Title: VIT_19s0014g04710 (MORF/ORRM1/DAG-like MORF domain-containing protein) in Vitis vinifera

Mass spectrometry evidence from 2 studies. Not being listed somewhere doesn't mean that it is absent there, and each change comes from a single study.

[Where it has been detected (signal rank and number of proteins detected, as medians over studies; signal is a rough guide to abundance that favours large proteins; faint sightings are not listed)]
* young leaf (Vitis vinifera with Grapevine red blotch virus) [rank 680 of 2400 (1 study)]
* young leaf [rank 700 of 2400 (1 study)]
* leaf [rank 920 of 2900 (1 study)]
* leaf (Vitis vinifera with Grapevine red blotch virus) [rank 1100 of 3000 (1 study)]
* leaf petiole (Vitis vinifera with Grapevine red blotch virus) [rank 2200 of 4000 (1 study)]
* leaf petiole [rank 2500 of 3900 (1 study)]

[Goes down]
* veraison vs pre-veraison — berry mesocarp of Niagara Rosada grapevine — quantified only in Pre-veraison (n=3)
* post-veraison vs pre-veraison — berry mesocarp of Niagara Rosada grapevine — 5.8x (n=3)